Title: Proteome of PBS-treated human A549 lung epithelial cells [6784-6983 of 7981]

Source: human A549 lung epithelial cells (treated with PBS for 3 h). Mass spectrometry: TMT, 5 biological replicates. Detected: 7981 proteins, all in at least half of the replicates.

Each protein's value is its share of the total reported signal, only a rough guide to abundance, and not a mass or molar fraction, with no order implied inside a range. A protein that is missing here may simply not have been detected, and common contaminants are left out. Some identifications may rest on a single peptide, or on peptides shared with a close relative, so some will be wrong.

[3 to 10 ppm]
• A1L0S6
• A8K993
• ABHD13 – Protein ABHD13
• ACTMAP – Actin maturation protease
• ADAM15 – Disintegrin and metalloproteinase domain-containing protein 15
• AFF1 – AF4/FMR2 family member 1
• AGAP1 – Arf-GAP with GTPase, ANK repeat and PH domain-containing protein 1
• AGPAT2 – 1-acyl-sn-glycerol-3-phosphate acyltransferase beta
• AIRIM – AFG2-interacting ribosome maturation factor
• ALG10 – Dol-P-Glc:Glc(2)Man(9)GlcNAc(2)-PP-Dol alpha-1,2-glucosyltransferase
• ALG9 – Alpha-1,2-mannosyltransferase ALG9
• AMZ2 – Archaemetzincin-2
• ANKRD13A – Ankyrin repeat domain-containing protein 13A
• ANKRD27 – Ankyrin repeat domain-containing protein 27
• APBB1 – Amyloid beta precursor protein binding family B member 1
• APEX2 – DNA-(apurinic or apyrimidinic site) endonuclease 2
• ARHGAP19 – Rho GTPase-activating protein 19
• ARHGAP32 – Rho GTPase-activating protein 32
• ARL6 – ADP-ribosylation factor-like protein 6
• B1AL86
• B2R5E5
• B2R882
• B2RC68
• B3KXE6
• B5A970
• B7Z2Y5
• BBS4 – BBSome complex member BBS4
• BBS9 – Protein PTHB1
• C1orf53 – Uncharacterized protein C1orf53
• C6GKU9
• CADM4 – Cell adhesion molecule 4
• CASTOR2 – Cytosolic arginine sensor for mTORC1 subunit 2
• CDC42SE2 – CDC42 small effector protein 2
• CDKN3 – Cyclin-dependent kinase inhibitor 3
• CDPF1 – Cysteine-rich DPF motif domain-containing protein 1
• CEP57 – Centrosomal protein of 57 kDa
• CHCHD10 – Coiled-coil-helix-coiled-coil-helix domain-containing protein 10, mitochondrial
• CLK4 – Dual specificity protein kinase CLK4
• CLN6 – Ceroid-lipofuscinosis neuronal protein 6
• CNTNAP1 – Contactin-associated protein 1
• COA1 – Cytochrome c oxidase assembly factor 1 homolog
• COL3A1 – Collagen alpha-1(III) chain
• COP1 – E3 ubiquitin-protein ligase COP1
• COX18 – Cytochrome c oxidase assembly protein COX18, mitochondrial
• CRACD – Capping protein-inhibiting regulator of actin dynamics
• CSGALNACT2 – Chondroitin sulfate N-acetylgalactosaminyltransferase 2
• D3DWM5
• DAZAP2 – DAZ-associated protein 2
• DCAF10 – DDB1- and CUL4-associated factor 10
• DERL2 – Derlin-2
• DOCK2 – Dedicator of cytokinesis protein 2
• DTX2 – Probable E3 ubiquitin-protein ligase DTX2
• DUSP1 – Dual specificity protein phosphatase 1
• DUSP4 – Dual specificity protein phosphatase 4
• DYNC2H1 – Cytoplasmic dynein 2 heavy chain 1
• EFNB2 – Ephrin-B2
• ELOVL5 – Very long chain fatty acid elongase 5
• EVI5 – Ecotropic viral integration site 5 protein homolog
• FAM117B – Protein FAM117B
• FAM120C – Constitutive coactivator of PPAR-gamma-like protein 2
• FAM174A – Membrane protein FAM174A
• FBRS – Probable fibrosin-1
• FBXO21 – F-box only protein 21
• FGFR1 – Fibroblast growth factor receptor 1
• FOXC2 – Forkhead box protein C2
• FOXM1 – Forkhead box protein M1
• FRRS1 – Ferric-chelate reductase 1
• FUCA1 – Tissue alpha-L-fucosidase
• FUNDC1 – FUN14 domain-containing protein 1
• GMFG – Glia maturation factor gamma
• H2BC26 – Histone H2B type 3-B
• HAPSTR1 – HUWE1-associated protein modifying stress responses 1
• HASPIN – Serine/threonine-protein kinase haspin
• HHIPL2 – HHIP-like protein 2
• HPS3 – BLOC-2 complex member HPS3
• hsa:100272147
• hsa:137868
• hsa:1855
• hsa:29928
• hsa:3800
• hsa:790955
• hsa:9518
• hsa:9920
• HUNK – Hormonally up-regulated neu tumor-associated kinase
• IFT140 – Intraflagellar transport protein 140 homolog
• IFT172 – Intraflagellar transport protein 172 homolog
• IFT46 – Intraflagellar transport protein 46 homolog
• IFT80 – Intraflagellar transport protein 80 homolog
• ING1 – Inhibitor of growth protein 1
• ITFG1 – T-cell immunomodulatory protein
• ITGB3BP – Centromere protein R
• JADE3 – Protein Jade-3
• JMJD7 – Bifunctional peptidase and (3S)-lysyl hydroxylase JMJD7
• KALRN – Kalirin
• KAT6A – Histone acetyltransferase KAT6A
• KCNK6 – Potassium channel subfamily K member 6
• L1CAM – Neural cell adhesion molecule L1
• LBH – Protein LBH
• LCORL – Ligand-dependent nuclear receptor corepressor-like protein
• LIN37 – Protein lin-37 homolog
• LRP10 – Low-density lipoprotein receptor-related protein 10
• MAN1A1 – Mannosyl-oligosaccharide 1,2-alpha-mannosidase IA
• MAP2K7 – Dual specificity mitogen-activated protein kinase kinase 7
• MAP4K1 – Mitogen-activated protein kinase kinase kinase kinase 1
• MARF1 – Meiosis regulator and mRNA stability factor 1
• MCM8 – DNA helicase MCM8
• MCOLN3 – Mucolipin-3
• MCPH1 – Microcephalin
• MDM4 – Protein Mdm4
• MED12 – Mediator of RNA polymerase II transcription subunit 12
• METTL21A – Protein N-lysine methyltransferase METTL21A
• MFSD5 – Molybdate-anion transporter
• MGAT1 – Alpha-1,3-mannosyl-glycoprotein 2-beta-N-acetylglucosaminyltransferase
• MGST2 – Microsomal glutathione S-transferase 2
• MLLT6 – Protein AF-17
• MMACHC – Cyanocobalamin reductase / alkylcobalamin dealkylase
• MTRES1 – Mitochondrial transcription rescue factor 1
• MTRF1 – Peptide chain release factor 1, mitochondrial
• NDEL1 – Nuclear distribution protein nudE-like 1
• NR2C1 – Nuclear receptor subfamily 2 group C member 1
• NUDT18 – 8-oxo-dGDP phosphatase NUDT18
• OGFOD2 – 2-oxoglutarate and iron-dependent oxygenase domain-containing protein 2
• PABPC1L – Polyadenylate-binding protein 1-like
• PALD1 – Paladin
• PARP16 – Protein mono-ADP-ribosyltransferase PARP16
• PEX1 – Peroxisomal ATPase PEX1
• PEX13 – Peroxisomal membrane protein PEX13
• PEX16 – Peroxisomal membrane protein PEX16
• PGM2L1 – Glucose 1,6-bisphosphate synthase
• PGPEP1 – Pyroglutamyl-peptidase 1
• PITPNM1 – Membrane-associated phosphatidylinositol transfer protein 1
• PKNOX1 – Homeobox protein PKNOX1
• PLA2G15 – Lysosomal phospholipase A and acyltransferase
• PNPLA2 – Patatin-like phospholipase domain-containing protein 2
• PRELID1 – PRELI domain-containing protein 1, mitochondrial
• PXMP2 – Peroxisomal membrane protein 2
• RAB6D – Ras-related protein Rab-6D
• RAD52 – DNA repair protein RAD52 homolog
• RASA2 – Ras GTPase-activating protein 2
• RAVER2 – Ribonucleoprotein PTB-binding 2
• RCAN3 – Calcipressin-3
• RDH10 – Retinol dehydrogenase 10
• RLF – Zinc finger protein Rlf
• RNF115 – E3 ubiquitin-protein ligase RNF115
• RNF13 – E3 ubiquitin-protein ligase RNF13
• RNF170 – E3 ubiquitin-protein ligase RNF170
• SCNM1 – Sodium channel modifier 1
• SEC14L2 – SEC14-like protein 2
• SEC22A – Vesicle-trafficking protein SEC22a
• SELENOK – Selenoprotein K
• SELENOO – Protein adenylyltransferase SelO, mitochondrial
• SGSM3 – Small G protein signaling modulator 3
• SHQ1 – Protein SHQ1 homolog
• SLC26A2 – Sulfate transporter
• SLC29A2 – Equilibrative nucleoside transporter 2
• SLC39A11 – Zinc transporter ZIP11
• SLC9A1 – Sodium/hydrogen exchanger 1
• SLC9A6 – Sodium/hydrogen exchanger 6
• SOCS6 – Suppressor of cytokine signaling 6
• SP110 – Sp110 nuclear body protein
• SPATA20 – Spermatogenesis-associated protein 20
• SPG11 – Spatacsin
• SPSB2 – SPRY domain-containing SOCS box protein 2
• SSBP4 – Single-stranded DNA-binding protein 4
• STARD3 – StAR-related lipid transfer protein 3
• SVBP – Small vasohibin-binding protein
• SYP – Synaptophysin
• TCEANC2 – Transcription elongation factor A N-terminal and central domain-containing protein 2
• TFCP2L1 – Transcription factor CP2-like protein 1
• TM7SF3 – Transmembrane 7 superfamily member 3
• TMEM14C – Transmembrane protein 14C
• TMEM168 – Transmembrane protein 168
• TMEM184C – Transmembrane protein 184C
• TP53I11 – Tumor protein p53-inducible protein 11
• TRERF1 – Transcriptional-regulating factor 1
• TRIM59 – Tripartite motif-containing protein 59
• TSPAN3 – Tetraspanin-3
• TUBAL3 – Tubulin alpha chain-like 3
• TUBGCP4 – Gamma-tubulin complex component 4
• UBE2W – Ubiquitin-conjugating enzyme E2 W
• VAMP3 – Vesicle-associated membrane protein 3
• WDR35 – WD repeat-containing protein 35
• WNK2 – Serine/threonine-protein kinase WNK2
• XPR1 – Solute carrier family 53 member 1
• YIF1B – Protein YIF1B
• YY2 – Transcription factor YY2
• ZBTB1 – Zinc finger and BTB domain-containing protein 1
• ZBTB21 – Zinc finger and BTB domain-containing protein 21
• ZFHX4 – Zinc finger homeobox protein 4
• ZFP37 – Zinc finger protein 37 homolog
• ZNF140 – Zinc finger protein 140
• ZNF274 – Neurotrophin receptor-interacting factor homolog
• ZNF428 – Zinc finger protein 428
• ZNF552 – Zinc finger protein 552
• ZNF580 – Zinc finger protein 580
• ZNF587 – Zinc finger protein 587
• ZNF732 – Zinc finger protein 732
• ZNF784 – Zinc finger protein 784
• ZNF98 – Zinc finger protein 98
• ZNRF1 – E3 ubiquitin-protein ligase ZNRF1